**Plasma cationic metabolites after 7 days of hindlimb immobilization in male mice**

In 11-week-old male C57BL/6J mice, the right hindlimb was held in a plaster cast for 7 days so that the leg could not move. Disuse of this kind causes skeletal muscle atrophy. Plasma from these mice was compared with plasma from untreated mice of the same age, and cationic metabolites were measured by capillary electrophoresis–time-of-flight mass spectrometry.

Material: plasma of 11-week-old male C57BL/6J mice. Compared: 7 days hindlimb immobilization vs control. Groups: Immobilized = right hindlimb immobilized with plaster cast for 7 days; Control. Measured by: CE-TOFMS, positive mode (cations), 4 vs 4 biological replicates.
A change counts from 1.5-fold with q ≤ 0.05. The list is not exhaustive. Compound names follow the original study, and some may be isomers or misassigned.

Of 100 compounds tested, 3 were higher and 1 lower in “Immobilized” than in “Control”.

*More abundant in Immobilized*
name,fold change,same direction in,q
Mannosamine or Galactosamine or Glucosamine,2.3-fold,2/2,0.04
S-Methylmethionine,2.1-fold,4/4,0.04
3-Methylaspartic acid,1.7-fold,4/4,0.04

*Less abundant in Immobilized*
name,fold change,same direction in,q
Guanidinosuccinic acid,2.3-fold,4/4,0.04

A few cations differ between immobilized and control mice. Guanidinosuccinic acid, a guanidino compound related to the urea cycle and arginine metabolism, is lower in immobilized mice. The hexosamine that rises cannot be assigned to a single isomer.